# Macaca fascicularis [tau protein] kinase (GSK3A)

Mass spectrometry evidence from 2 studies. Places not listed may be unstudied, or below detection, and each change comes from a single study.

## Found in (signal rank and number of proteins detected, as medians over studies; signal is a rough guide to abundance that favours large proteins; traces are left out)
cerebral cortex	no. 1200 of 5300 (1 study)
spinal cord	no. 1600 of 5200 (1 study)

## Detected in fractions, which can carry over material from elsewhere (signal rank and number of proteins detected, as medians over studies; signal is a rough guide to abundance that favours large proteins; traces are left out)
cerebral cortex, synaptosomes	no. 1200 of 7900 (1 study)